== RPS27A – Ubiquitin-ribosomal protein eS31 fusion protein, Homo sapiens (entries 1 to 239 of 956) ==

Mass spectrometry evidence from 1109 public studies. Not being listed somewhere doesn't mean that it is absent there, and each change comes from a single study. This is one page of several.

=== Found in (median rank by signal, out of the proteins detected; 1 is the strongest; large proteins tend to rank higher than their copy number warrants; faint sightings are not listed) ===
  cortical plate  no. 1 of 2600 (1 study)
  2-cell embryo  no. 2 of 6100 (1 study)
  germinal vesicle oocytes  no. 2 of 6000 (1 study)
  blastocyst  no. 2 of 5800 (1 study)
  pluripotent stem cells  no. 2 of 5600 (1 study)
  ventricular zone  no. 2 of 2600 (1 study)
  iPSC-derived dopaminergic neurons  no. 6 of 8800 (1 study)
  mobilized peripheral blood CD34+ cells  no. 6 of 8300 (1 study)
  leukemic stem/progenitor cells  no. 6 of 7800 (1 study)
  A375R cells  no. 7 of 5600 (1 study)
  microglia  no. 9 of 7200 (1 study)
  LX-2 cells  no. 10 of 7300 (2 studies, 9 to 11)
  CD4+ CAR-T cells  no. 9 of 5100 (1 study)
  tumor interstitial fluid  no. 6 of 2200 (1 study)
  Merkel cell carcinoma xenograft tumor (Homo sapiens with Mus musculus)  no. 14 of 11000 (1 study)
  IMR-90 cells  no. 13 of 8500 (1 study)
  OV231 cells  no. 12 of 7200 (1 study)
  jejunal enteroids  no. 12 of 6700 (1 study)
  hESC-derived organoids  no. 13 of 7200 (1 study)
  MFM223 and MDA-MB-231 cells  no. 13 of 6900 (1 study)
  iPSC-derived neurons  no. 13 of 5700 (4 studies, 6 to 1300)
  RCC4 cells  no. 14 of 6300 (1 study)
  PEO1 cells  no. 14 of 6300 (1 study)
  BT-549 cells  no. 15 of 7000 (3 studies, 5 to 42)
  pheochromocytoma cells  no. 11 of 3600 (1 study)
  trophectoderm-like cells  no. 17 of 8600 (1 study)
  22Rv1 cells  no. 13 of 4900 (5 studies, 8 to 36)
  OV81.2 cells  no. 16 of 7200 (1 study)
  EBC-1 cells  no. 16 of 7100 (1 study)
  cultured adipocytes  no. 15 of 6000 (1 study)
  CuFi-5 cells  no. 12 of 3700 (1 study)
  H1299 cells  no. 17 of 7300 (3 studies, 8 to 340)
  kidney organoids  no. 12 of 3800 (2 studies, 10 to 15)
  OVCAR-3 cells  no. 19 of 8700 (2 studies, 14 to 24)
  HMC3 cells  no. 18 of 8100 (2 studies, 8 to 29)
  AGS cells  no. 15 of 5300 (3 studies, 13 to 17)
  lymphoma cell lines  no. 20 of 9100 (1 study)
  CHME3 cells  no. 13 of 3800 (1 study)
  PSN1 cells  no. 20 of 8900 (1 study)
  LGG275 astrocytoma cells  no. 16 of 5300 (1 study)
  tumor  no. 18 of 6200 (1 study)
  KCNR cells  no. 22 of 8700 (1 study)
  HT-29 cells  no. 21 of 7500 (5 studies, 10 to 220)
  Mast97 cells  no. 23 of 8700 (1 study)
  MAST109 cells  no. 23 of 8700 (1 study)
  skin tumor  no. 15 of 3500 (2 studies, 10 to 20)
  exocrine pancreas  no. 21 of 6700 (1 study)
  HPNE cells  no. 18 of 4900 (1 study)
  A2780 cells  no. 22 of 7300 (3 studies, 18 to 140)
  OMM2.3 cells  no. 15 of 3300 (1 study)
  pancreatic islets  no. 18 of 4700 (3 studies, 11 to 74)
  BT40 cells  no. 18 of 4600 (1 study)
  jejunal mucosa  no. 22 of 6400 (1 study)
  diffuse intrinsic pontine glioma cells  no. 14 of 2600 (1 study)
  H460 cells  no. 19 of 4800 (2 studies, 18 to 20)
  medulloblastoma tumor  no. 26 of 8300 (1 study)
  NCI-H660 cells  no. 28 of 9500 (1 study)
  jejunal enterocytes  no. 23 of 6200 (1 study)
  HMy2.C1R cells  no. 26 of 7700 (1 study)
  CaOV3 cells  no. 21 of 5000 (1 study)
  H441 cells  no. 27 of 7600 (3 studies, 20 to 130)
  intrahepatic cholangiocarcinoma cell lines  no. 16 of 2700 (1 study)
  aortic endothelial cells  no. 29 of 8600 (1 study)
  brain endothelial cells  no. 29 of 8500 (1 study)
  ES-2 cells  no. 22 of 4800 (1 study)
  PC-3 cells  no. 26 of 6600 (6 studies, 15 to 220)
  IGROV1 cells  no. 23 of 5200 (1 study)
  lung adenocarcinoma cells  no. 25 of 5600 (3 studies, 20 to 890)
  lung endothelial cells  no. 31 of 8500 (1 study)
  monocyte-derived mature dendritic cells (Homo sapiens with Human alphaherpesvirus 2)  no. 21 of 3900 (1 study)
  AC16 cells  no. 28 of 6500 (2 studies, 24 to 31)
  cholangiocytes  no. 30 of 7500 (1 study)
  monocyte-derived mature dendritic cells  no. 22 of 3900 (1 study)
  NIH:OVCAR-3 cells  no. 25 of 4900 (1 study)
  kidney endothelial cells  no. 33 of 8500 (1 study)
  endothelial colony forming cells  no. 33 of 8300 (1 study)
  HPAF-II cells  no. 22 of 3400 (2 studies, 20 to 23)
  monocyte-derived mature dendritic cells (Homo sapiens with Human alphaherpesvirus 1)  no. 23 of 3900 (1 study)
  K562 cells  no. 30 of 6500 (18 studies, middle half 17 to 180)
  brain organoids (Homo sapiens with Oropouche virus)  no. 27 of 5200 (1 study)
  lymph  no. 6 of 250 (1 study)
  SK-N-BE(2) cells  no. 30 of 6600 (2 studies, 6 to 55)
  cardiac fibroblasts  no. 24 of 3900 (1 study)
  glioma stem cells  no. 28 of 5300 (2 studies, 14 to 43)
  Capan-2 cells  no. 28 of 4900 (1 study)
  JHOC-5 cells  no. 34 of 6900 (2 studies, 24 to 44)
  THP-1 macrophages  no. 29 of 4800 (10 studies, middle half 17 to 100)
  HD-MB03 cells  no. 28 of 4300 (2 studies, 5 to 50)
  mature monocyte-derived dendritic cells  no. 26 of 3800 (1 study)
  valve interstitial cells  no. 37 of 7600 (1 study)
  cardiac endothelial cells  no. 39 of 8400 (1 study)
  OVSAHO cells  no. 30 of 5000 (1 study)
  SW620 cells  no. 35 of 6500 (5 studies, 8 to 150)
  pancreatic ductal adenocarcinoma xenograft (Homo sapiens with Mus musculus)  no. 23 of 2800 (1 study)
  T47D cells  no. 26 of 3600 (7 studies, 7 to 2800)
  HFF-1 cells  no. 34 of 6000 (2 studies, 4 to 65)
  HUVEC  no. 36 of 6500 (5 studies, 25 to 3400)
  cortical organoids  no. 31 of 4800 (5 studies, 16 to 1700)
  HGEK-16 gingival keratinocytes  no. 25 of 3100 (1 study)
  liver metastasis  no. 38 of 7000 (1 study)
  patient-derived tumoroids  no. 37 of 6600 (1 study)
  iPSC-derived cardiomyocytes  no. 36 of 6200 (5 studies, 15 to 1600)
  LNCaP cells  no. 29 of 4000 (7 studies, 5 to 790)
  mature monocyte-derived dendritic cells (Homo sapiens with human herpesvirus 2)  no. 29 of 3800 (1 study)
  A549-ACE2 cells (Homo sapiens with Severe acute respiratory syndrome-related coronavirus)  no. 36 of 5700 (1 study)
  U-87 MG cells  no. 41 of 7400 (3 studies, 18 to 120)
  blood  no. 28 of 3400 (1 study)
  hepatic progenitor cells  no. 28 of 3400 (1 study)
  breast tumor  no. 33 of 4600 (5 studies, 29 to 1100)
  prostate cancer organoids  no. 41 of 7100 (1 study)
  MEL202 R625G-DEG cells  no. 44 of 7900 (1 study)
  HEK293T cells  no. 37 of 5500 (35 studies, middle half 22 to 140)
  iPSC-derived endothelial cells  no. 41 of 6700 (1 study)
  blood outgrowth endothelial cells  no. 46 of 8300 (1 study)
  Ramos cells  no. 38 of 5500 (4 studies, 28 to 920)
  HT-1080 cells  no. 47 of 8200 (3 studies, 27 to 130)
  HGEK-16 gingival keratinocytes (Homo sapiens with Aggregatibacter aphrophilus with Aggregatibacter actinomycetemcomitans)  no. 30 of 3300 (1 study)
  liver endothelial cells  no. 48 of 8400 (1 study)
  colon cancer cells  no. 41 of 6100 (1 study)
  activated CD4+ T cells  no. 31 of 3400 (1 study)
  induced regulatory T cells  no. 32 of 3500 (1 study)
  exocrine pancreas parenchyma  no. 27 of 2500 (1 study)
  cultured cancer cells  no. 50 of 8300 (1 study)
  MCF10A cells  no. 44 of 6000 (8 studies, middle half 32 to 76)
  HEL cells  no. 42 of 5500 (1 study)
  Burkitt lymphoma tumor  no. 40 of 4900 (1 study)
  THP-1 cells  no. 44 of 5900 (11 studies, middle half 20 to 210)
  induced neurons  no. 48 of 7000 (4 studies, 1 to 1600)
  iPSC-derived macrophages  no. 39 of 4500 (4 studies, 16 to 2600)
  EA.hy926 cells  no. 53 of 7900 (2 studies, 20 to 86)
  articular chondrocytes  no. 51 of 7200 (1 study)
  HGEK-16 gingival keratinocytes (Homo sapiens with Aggregatibacter aphrophilus)  no. 35 of 3300 (1 study)
  colon organoids  no. 34 of 2800 (2 studies, 18 to 49)
  KURAMOCHI cells  no. 46 of 5100 (1 study)
  Huh7 cells (Homo sapiens with SARS coronavirus)  no. 52 of 6500 (1 study)
  A549 cells (Homo sapiens with Influenza A virus)  no. 60 of 8600 (3 studies, 4 to 140)
  prefrontal cortex  no. 60 of 8500 (1 study)
  CD8+ CAR-T cells  no. 52 of 6400 (1 study)
  KBM-7 cells  no. 57 of 7500 (1 study)
  honeycomb cyst airway  no. 39 of 3500 (1 study)
  adipose tissue mast cells  no. 36 of 3000 (1 study)
  RKO cells  no. 50 of 5600 (8 studies, middle half 40 to 60)
  SW1990 cells  no. 56 of 7000 (1 study)
  interventricular septum  no. 51 of 5400 (1 study)
  H1975 cells  no. 38 of 3000 (1 study)
  HEK293 cells  no. 57 of 6800 (33 studies, middle half 22 to 180)
  HGEK-16 gingival keratinocytes (Homo sapiens with Aggregatibacter actinomycetemcomitans)  no. 40 of 3300 (1 study)
  keratinocytes  no. 44 of 4000 (4 studies, 17 to 87)
  kidney cortex  no. 39 of 3100 (3 studies, 9 to 1200)
  DKFZ-BT66 cells  no. 54 of 5700 (1 study)
  mature monocyte-derived dendritic cells (Homo sapiens with human herpesvirus 1)  no. 44 of 3800 (1 study)
  AsPC-1 cells  no. 59 of 6700 (1 study)
  small airway  no. 37 of 2600 (1 study)
  alveoli  no. 27 of 1400 (1 study)
  skin mast cells  no. 39 of 2900 (1 study)
  neutrophils  no. 39 of 2900 (3 studies, 19 to 300)
  IMR-32 cells  no. 41 of 3200 (1 study)
  H4 neuroglioma cells  no. 43 of 3500 (1 study)
  Hs 578T cells  no. 56 of 5800 (1 study)
  H1688 cells  no. 35 of 2200 (1 study)
  myocardium  no. 40 of 2800 (1 study)
  ChiPS4 cells  no. 47 of 3900 (1 study)
  LNCaP-abl cells  no. 33 of 1900 (1 study)
  retina  no. 49 of 4100 (2 studies, 48 to 50)
  cerebral cortex  no. 60 of 6100 (2 studies, 18 to 100)
  SK-N-BE(2) cells (Homo sapiens with Human alphaherpesvirus 3)  no. 58 of 5600 (1 study)
  MOLM-13 cells  no. 68 of 7600 (2 studies, 10 to 130)
  colorectal tumor  no. 63 of 6100 (3 studies, 22 to 680)
  NT2-D1 cells  no. 56 of 4800 (1 study)
  BT-474 cells  no. 63 of 6100 (3 studies, 23 to 3100)
  DKFZ-BT40 cells  no. 61 of 5600 (1 study)
  epithelium overlying fibroblastic foci  no. 41 of 2500 (1 study)
  substantia nigra  no. 57 of 4800 (3 studies, 16 to 230)
  CHLA-266 cells  no. 43 of 2700 (1 study)
  iPSC-derived podocytes  no. 48 of 3400 (1 study)
  THP-1 cells (Homo sapiens with Semliki Forest virus)  no. 58 of 4900 (1 study)
  oral squamous cell carcinoma  no. 56 of 4600 (1 study)
  iPSC-derived microglia  no. 67 of 6500 (3 studies, 40 to 640)
  SD-1 cells  no. 63 of 5700 (1 study)
  SK-MEL-28 cells  no. 47 of 3100 (1 study)
  HPAC cells  no. 66 of 6100 (1 study)
  JeKo-1 cells  no. 63 of 5500 (1 study)
  monocyte-derived macrophages  no. 64 of 5700 (6 studies, 20 to 1100)
  Jurkat cells  no. 70 of 6500 (12 studies, middle half 13 to 200)
  KG-1a cells  no. 67 of 6000 (1 study)
  skull  no. 50 of 3300 (1 study)
  tumor pericytes  no. 65 of 5600 (1 study)
  BT-20 cells  no. 79 of 8100 (1 study)
  LN-229 cells  no. 47 of 2900 (1 study)
  testicular peritubular cells  no. 30 of 1200 (1 study)
  hepatocyte-like cells  no. 51 of 3300 (1 study)
  intracellular in epithelial cells (Pseudomonas aeruginosa with Homo sapiens)  no. 58 of 4200 (1 study)
  DLD-1 cells  no. 68 of 5600 (6 studies, 12 to 640)
  HepG2 cells  no. 74 of 6700 (17 studies, middle half 52 to 500)
  fibroblastic foci  no. 47 of 2700 (1 study)
  MCF7 cells  no. 62 of 4700 (27 studies, middle half 39 to 180)
  A549-ACE2 cells  no. 67 of 5400 (2 studies, 35 to 99)
  GAMG cells  no. 77 of 7000 (2 studies, 52 to 100)
  dermal fibroblasts  no. 59 of 4000 (5 studies, 31 to 970)
  MV4-11 cells  no. 76 of 6700 (5 studies, 6 to 600)
  N/TERT-1 keratinocytes  no. 77 of 6900 (1 study)
  SKOV3-IP1 cells  no. 74 of 6300 (1 study)
  C3A cells  no. 55 of 3400 (1 study)
  C-28/I2 cells  no. 58 of 3800 (1 study)
  Panc-1 cells  no. 72 of 5900 (7 studies, 19 to 370)
  92-1 cells  no. 51 of 2900 (1 study)
  ovarian tumor  no. 81 of 7300 (3 studies, 18 to 2700)
  3D bone model  no. 55 of 3300 (1 study)
  iPSC-derived myoblasts  no. 73 of 5700 (1 study)
  OECM-1 cells  no. 80 of 6700 (1 study)
  proximal tubular epithelial cells  no. 79 of 6400 (1 study)
  ML-2 cells  no. 76 of 5800 (1 study)
  OVCAR-8 cells  no. 80 of 6300 (2 studies, 14 to 150)
  SKM-1 cells  no. 78 of 6000 (1 study)
  metastatic pancreatic ductal adenocarcinoma tumor  no. 85 of 7000 (1 study)
  SQ20B cells  no. 58 of 3200 (1 study)
  U2OS cells  no. 82 of 6400 (13 studies, middle half 40 to 540)
  ovarian carcinoma  no. 68 of 4400 (1 study)
  melanoma  no. 80 of 6100 (2 studies, 24 to 140)
  SK-HEP-1 cells  no. 62 of 3600 (1 study)
  hippocampus  no. 67 of 4200 (3 studies, 50 to 3500)
  A549-ACE2 cells (Homo sapiens with Severe acute respiratory syndrome coronavirus 2)  no. 76 of 5400 (2 studies, 37 to 120)
  2102Ep cells  no. 59 of 3200 (1 study)
  SW1463 cells  no. 97 of 8600 (1 study)
  skin-derived mast cells  no. 67 of 4100 (1 study)
  tumor-associated macrophages  no. 72 of 4700 (2 studies, 23 to 120)
  KG-1 cells  no. 82 of 6000 (1 study)
  MIA PaCa-2 cells  no. 76 of 5200 (8 studies, middle half 21 to 100)
  MDA-MB-468 cells  no. 80 of 5600 (3 studies, 72 to 2400)
  SH-SY5Y cells  no. 93 of 7500 (13 studies, middle half 32 to 170)
  SW480 cells  no. 90 of 6900 (5 studies, 29 to 180)
  UMRC-2 cells  no. 53 of 2400 (1 study)
  right atrium  no. 78 of 5200 (1 study)
  lymph node  no. 49 of 2000 (1 study)
  HL-60 cells  no. 80 of 5400 (3 studies, 54 to 620)
  A375 cells  no. 84 of 5900 (10 studies, middle half 42 to 190)
  naive T cells  no. 81 of 5400 (1 study)
  SET-2 cells  no. 86 of 5900 (1 study)
  MDA-MB-231 cells  no. 74 of 4300 (30 studies, middle half 41 to 170)